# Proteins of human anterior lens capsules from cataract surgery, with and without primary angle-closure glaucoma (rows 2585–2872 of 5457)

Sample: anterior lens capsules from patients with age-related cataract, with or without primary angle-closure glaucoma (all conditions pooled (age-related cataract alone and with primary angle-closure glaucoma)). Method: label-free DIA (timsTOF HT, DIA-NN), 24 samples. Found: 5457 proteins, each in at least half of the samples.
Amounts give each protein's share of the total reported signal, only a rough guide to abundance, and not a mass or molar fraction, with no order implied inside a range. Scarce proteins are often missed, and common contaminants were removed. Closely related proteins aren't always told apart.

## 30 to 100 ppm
Abl interactor 1 (ABI1); Acylphosphatase-2 (ACYP2); 1-acyl-sn-glycerol-3-phosphate acyltransferase beta (AGPAT2); Anterior gradient protein 2 homolog (AGR2); A-kinase anchor protein 13 (AKAP13); Dolichyl-phosphate beta-glucosyltransferase (ALG5); AP-3 complex subunit sigma-1 (AP3S1); AP-3 complex subunit sigma-2 (AP3S2); Apolipoprotein C-IV (APOC4); ADP-ribosylation factor 6 (ARF6); Brefeldin A-inhibited guanine nucleotide-exchange protein 3 (ARFGEF3); Rho guanine nucleotide exchange factor 7 (ARHGEF7); Actin-related protein 2/3 complex subunit 5-like protein (ARPC5L); Copper transport protein ATOX1 (ATOX1); Endoplasmic reticulum transmembrane helix translocase (ATP13A1).
ATP synthase mitochondrial F1 complex assembly factor 2 (ATPAF2); Ataxin-10 (ATXN10); Brain acid soluble protein 1 (BASP1); Biglycan (BGN); Serine hydrolase BPHL (BPHL); Complement C1r subcomponent (C1R); Complement component C8 alpha chain (C8A); Calcium-binding protein 39 (CAB39); Calcium/calmodulin-dependent protein kinase type II subunit gamma (CAMK2G); Cathelicidin antimicrobial peptide (CAMP); Calmodulin-regulated spectrin-associated protein 3 (CAMSAP3); Peripheral plasma membrane protein CASK (CASK); PAT complex subunit CCDC47 (CCDC47); CD2-associated protein (CD2AP); Parafibromin (CDC73).
Phosphatidate cytidylyltransferase 2 (CDS2); Cadherin EGF LAG seven-pass G-type receptor 2 (CELSR2); Chromosome alignment-maintaining phosphoprotein 1 (CHAMP1); MICOS complex subunit MIC25 (CHCHD6); CLIP-associating protein 2 (CLASP2); Chloride channel CLIC-like protein 1 (CLCC1); CAP-Gly domain-containing linker protein 1 (CLIP1); CAP-Gly domain-containing linker protein 2 (CLIP2); Calmin (CLMN); Putative lipid scramblase CLPTM1 (CLPTM1); CCR4-NOT transcription complex subunit 1 (CNOT1); Conserved oligomeric Golgi complex subunit 4 (COG4); Cytoplasmic polyadenylation element-binding protein 4 (CPEB4); Carnitine O-acetyltransferase (CRAT); C-X-C motif chemokine 16 (CXCL16).
DCN1-like protein 1 (DCUN1D1); DEP domain-containing mTOR-interacting protein (DEPTOR); D-glutamate cyclase, mitochondrial (DGLUCY); DnaJ homolog subfamily B member 2 (DNAJB2); DnaJ homolog subfamily C member 3 (DNAJC3); DnaJ homolog subfamily C member 8 (DNAJC8); Dynamin-1 (DNM1); Developmentally-regulated GTP-binding protein 1 (DRG1); D-aminoacyl-tRNA deacylase 1 (DTD1); Dynein light chain Tctex-type 3 (DYNLT3); Interleukin-27 subunit beta (EBI3); Endonuclease domain-containing 1 protein (ENDOD1); Alpha-endosulfine (ENSA); Exocyst complex component 1 (EXOC1); Exocyst complex component 4 (EXOC4).
Coagulation factor X (F10); FAS-associated factor 1 (FAF1); L-fucose kinase (FCSK); Fibroblast growth factor receptor 2 (FGFR2); Leucine-rich repeat transmembrane protein FLRT3 (FLRT3); Protein farnesyltransferase/geranylgeranyltransferase type-1 subunit alpha (FNTA); Ras GTPase-activating protein-binding protein 2 (G3BP2); Gamma-aminobutyric acid receptor-associated protein-like 1 (GABARAPL1); Golgi to ER traffic protein 4 homolog (GET4); Glial fibrillary acidic protein (GFAP); ADP-ribosylation factor-binding protein GGA1 (GGA1); Gamma-glutamylaminecyclotransferase (GGACT); Gap junction alpha-8 protein (GJA8); Mannose-1-phosphate guanylyltransferase regulatory subunit alpha (GMPPA); Golgi pH regulator A (GPR89A/GPR89B).
Guanylate kinase (GUK1); Helicase-like transcription factor (HLTF); Porphobilinogen deaminase (HMBS); Immunoglobulin heavy variable 1-18 (IGHV1-18); Immunoglobulin heavy variable 3-49 (IGHV3-49); Insulin receptor (INSR); Importin-4 (IPO4); Protein ITPRID2 (ITPRID2); Protein jagunal homolog 1 (JAGN1); BTB/POZ domain-containing adapter for CUL3-mediated RhoA degradation protein 3 (KCTD10); Keratocan (KERA); Keratin, type I cytoskeletal 18 (KRT18); Serine beta-lactamase-like protein LACTB, mitochondrial (LACTB); Endoribonuclease LACTB2 (LACTB2); Beta-1,3-N-acetylglucosaminyltransferase lunatic fringe (LFNG).
Lipase maturation factor 2 (LMF2); Lamin-B1 (LMNB1); Lumican (LUM); Cation-dependent mannose-6-phosphate receptor (M6PR); ADP-ribose glycohydrolase MACROD1 (MACROD1); Melanoma-associated antigen D2 (MAGED2); Microtubule-associated protein RP/EB family member 3 (MAPRE3); NAD-dependent malic enzyme, mitochondrial (ME2); Melanotransferrin (MELTF); MOB kinase activator 1B (MOB1B/MOB1A); Protein MON2 homolog (MON2); M-phase phosphoprotein 8 (MPHOSPH8); Large ribosomal subunit protein uL2m (MRPL2); Large ribosomal subunit protein bL21m (MRPL21); Large ribosomal subunit protein mL50 (MRPL50).
Large ribosomal subunit protein mL62 (MRPL58); Large ribosomal subunit protein mL66 (MRPS18A); Small ribosomal subunit protein uS2m (MRPS2); Small ribosomal subunit protein mS25 (MRPS25); Small ribosomal subunit protein bS1m (MRPS28); Small ribosomal subunit protein uS5m (MRPS5); mRNA turnover protein 4 homolog (MRTO4); DNA mismatch repair protein Msh6 (MSH6); N-alpha-acetyltransferase 15, NatA auxiliary subunit (NAA15); Cytoplasmic protein NCK2 (NCK2); NADH dehydrogenase [ubiquinone] 1 alpha subcomplex assembly factor 3 (NDUFAF3); Protein NipSnap homolog 3B (NIPSNAP3B); NPC intracellular cholesterol transporter 1 (NPC1); Ribosyldihydronicotinamide dehydrogenase [quinone] (NQO2); Nuclear receptor-binding protein (NRBP1).
Bis(5'-nucleosyl)-tetraphosphatase [asymmetrical] (NUDT2); Nucleoporin Nup43 (NUP43); Oxysterol-binding protein-related protein 11 (OSBPL11); Oxysterol-binding protein-related protein 1 (OSBPL1A); Polyadenylate-binding protein 2 (PABPN1); Protein kinase C and casein kinase substrate in neurons protein 2 (PACSIN2); Propionyl-CoA carboxylase beta chain, mitochondrial (PCCB); Protein disulfide-isomerase A5 (PDIA5); [Pyruvate dehydrogenase (acetyl-transferring)] kinase isozyme 1, mitochondrial (PDK1); [Pyruvate dehydrogenase [acetyl-transferring]]-phosphatase 1, mitochondrial (PDP1); Phosphorylase b kinase regulatory subunit beta (PHKB); Presequence protease, mitochondrial (PITRM1); Pyruvate kinase PKLR (PKLR); Pleckstrin homology domain-containing family F member 2 (PLEKHF2); Protein PML (PML).
Mitochondrial-processing peptidase subunit beta (PMPCB); Peptidyl-prolyl cis-trans isomerase C (PPIC); Protein phosphatase methylesterase 1 (PPME1); Guanine nucleotide-exchange factor SEC12 (PREB); Proteoglycan 4 (PRG4); Inactive serine protease 35 (PRSS35); Exopolyphosphatase PRUNE1 (PRUNE1); Phosphatidylserine synthase 2 (PTDSS2); Pumilio homolog 1 (PUM1); Periodic tryptophan protein 1 homolog (PWP1); Ras-related protein Rab-4A (RAB4A); UV excision repair protein RAD23 homolog A (RAD23A); Ankycorbin (RAI14); Probable arginine--tRNA ligase, mitochondrial (RARS2); RNA-binding protein 39 (RBM39).
Reticulocalbin-2 (RCN2); N-acylglucosamine 2-epimerase (RENBP); Succinate dehydrogenase cytochrome b560 subunit, mitochondrial (SDHC); Succinate dehydrogenase [ubiquinone] cytochrome b small subunit, mitochondrial (SDHD); Translocation protein SEC63 homolog (SEC63); Nucleoporin SEH1 (SEH1L); Sphingosine-1-phosphate lyase 1 (SGPL1); Sigma non-opioid intracellular receptor 1 (SIGMAR1); Monocarboxylate transporter 1 (SLC16A1); Glucose-6-phosphate exchanger SLC37A4 (SLC37A4); Mothers against decapentaplegic homolog 2 (SMAD2); Stromal membrane-associated protein 2 (SMAP2); U5 small nuclear ribonucleoprotein 40 kDa protein (SNRNP40); SNW domain-containing protein 1 (SNW1); Sorting nexin-8 (SNX8).
Cytospin-A (SPECC1L); Spondin-1 (SPON1); Signal recognition particle subunit SRP54 (SRP54); Signal recognition particle receptor subunit alpha (SRPRA); Serine/arginine-rich splicing factor 10 (SRSF10); Serine/threonine-protein kinase 24 (STK24); Syntaxin-18 (STX18); Syntaxin-5 (STX5); Synaptogyrin-2 (SYNGR2); Synaptopodin (SYNPO); Transforming acidic coiled-coil-containing protein 2 (TACC2); Transgelin (TAGLN); Protein TANC1 (TANC1); Tapasin-related protein (TAPBPL); TBC domain-containing protein kinase-like protein (TBCK).
Telomeric repeat-binding factor 2-interacting protein 1 (TERF2IP); THO complex subunit 1 (THOC1); Tight junction protein 2 (TJP2); Transducin-like enhancer protein 3 (TLE3); Transmembrane protein 106B (TMEM106B); Tropomodulin-1 (TMOD1); 182 kDa tankyrase-1-binding protein (TNKS1BP1); Transportin-3 (TNPO3); Tensin-3 (TNS3); Mitochondrial import receptor subunit TOM22 homolog (TOMM22); DNA topoisomerase 1 (TOP1); Translocating chain-associated membrane protein 1 (TRAM1); NEDD8-activating enzyme E1 catalytic subunit (UBA3); Ubiquitin-like protein 4A (UBL4A); Uridine-cytidine kinase-like 1 (UCKL1).
Ufm1-specific protease 2 (UFSP2); UDP-glucose:glycoprotein glucosyltransferase 2 (UGGT2); Vitrin (VIT); Vitamin K epoxide reductase complex subunit 1-like protein 1 (VKORC1L1); Vacuolar protein sorting-associated protein 26B (VPS26B); VPS35 endosomal protein-sorting factor-like (VPS35L); Vacuolar protein-sorting-associated protein 36 (VPS36); Vacuolar protein sorting-associated protein 4A (VPS4A); Putative WAS protein family homolog 3 (WASH3P/WASH2P); WD repeat-containing protein 44 (WDR44); GATOR2 complex protein WDR59 (WDR59); WD repeat-containing protein 82 (WDR82); WD repeat domain phosphoinositide-interacting protein 2 (WIPI2); Serine/threonine-protein kinase WNK1 (WNK1); Ubiquitin thioesterase OTU1 (YOD1).
Zinc finger ZZ-type and EF-hand domain-containing protein 1 (ZZEF1).

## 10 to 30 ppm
Adenosine deaminase (ADA); Double-stranded RNA-specific adenosine deaminase (ADAR); BAG family molecular chaperone regulator 3 (BAG3); Cell cycle exit and neuronal differentiation protein 1 (CEND1); Choline/ethanolaminephosphotransferase 1 (CEPT1); Chromatin target of PRMT1 protein (CHTOP); H(+)/Cl(-) exchange transporter 6 (CLCN6); Clathrin interactor 1 (CLINT1).
COMM domain-containing protein 1 (COMMD1); Small ribosomal subunit protein mS29 (DAP3); Aspartate--tRNA ligase, mitochondrial (DARS2); Derlin-1 (DERL1); Deoxyguanosine kinase, mitochondrial (DGUOK); EPM2A-interacting protein 1 (EPM2AIP1); Pseudokinase FAM20A (FAM20A); FGGY carbohydrate kinase domain-containing protein (FGGY).
Peptidyl-prolyl cis-trans isomerase FKBP8 (FKBP8); Fascin (FSCN1); Ferritin heavy chain (FTH1); Plasma alpha-L-fucosidase (FUCA2); Glutaminase kidney isoform, mitochondrial (GLS); Glycolipid transfer protein (GLTP); Guanine nucleotide-binding protein G(i) subunit alpha-3 (GNAI3); Intraflagellar transport protein 25 homolog (IFT25).
Integral membrane protein 2B (ITM2B); G protein-activated inward rectifier potassium channel 4 (KCNJ5); Kinesin-like protein KIF1A (KIF1A); Kin of IRRE-like protein 1 (KIRREL1); Acyl-coenzyme A thioesterase MBLAC2 (MBLAC2); Ubiquitin carboxyl-terminal hydrolase MINDY-1 (MINDY1); 55 kDa erythrocyte membrane protein (MPP1); Large ribosomal subunit protein uL22m (MRPL22).
Large ribosomal subunit protein uL4m (MRPL4); Large ribosomal subunit protein mL46 (MRPL46); Large ribosomal subunit protein bL9m (MRPL9); Small ribosomal subunit protein mS27 (MRPS27); Small ribosomal subunit protein mS34 (MRPS34); DNA mismatch repair protein Msh2 (MSH2); Mevalonate kinase (MVK); Neurobeachin (NBEA).
NudC domain-containing protein 1 (NUDCD1); U8 snoRNA-decapping enzyme (NUDT16); Oxysterol-binding protein-related protein 9 (OSBPL9); Protein kinase C and casein kinase substrate in neurons protein 3 (PACSIN3); Partitioning defective 3 homolog B (PARD3B); Pyruvate dehydrogenase protein X component, mitochondrial (PDHX); GPI-anchor transamidase (PIGK); 5'-3' exonuclease PLD3 (PLD3).
Patatin-like phospholipase domain-containing protein 4 (PNPLA4); Protein phosphatase 1B (PPM1B); Protein phosphatase 1G (PPM1G); Serine/threonine-protein phosphatase 2A catalytic subunit beta isoform (PPP2CB); Protein kinase C delta type (PRKCD); Protein PRRC1 (PRRC1); Proteasome activator complex subunit 3 (PSME3); Receptor-type tyrosine-protein phosphatase gamma (PTPRG).
Ras-related protein Rab-22A (RAB22A); E3 ubiquitin-protein ligase RNF213 (RNF213); Ribosomal protein S6 kinase alpha-1 (RPS6KA1); Sec1 family domain-containing protein 2 (SCFD2); NAD-dependent protein deacetylase sirtuin-2 (SIRT2); NAD-dependent protein deacetylase sirtuin-3, mitochondrial (SIRT3); Solute carrier family 22 member 4 (SLC22A4); Long-chain fatty acid transport protein 1 (SLC27A1).
Anion exchange protein 2 (SLC4A2); Serine palmitoyltransferase 1 (SPTLC1); TBC1 domain family member 5 (TBC1D5); TBC1 domain family member 9B (TBC1D9B); TM2 domain-containing protein 1 (TM2D1); Transmembrane emp24 domain-containing protein 1 (TMED1); Transmembrane protein 120A (TMEM120A); Torsin-1A (TOR1A).
Cytochrome b-c1 complex subunit 6, mitochondrial (UQCRH); Uroporphyrinogen decarboxylase (UROD); Vacuolar protein sorting-associated protein 18 homolog (VPS18); Protein Wnt-10a (WNT10A); Transmembrane protein ZNF593OS (ZNF593OS).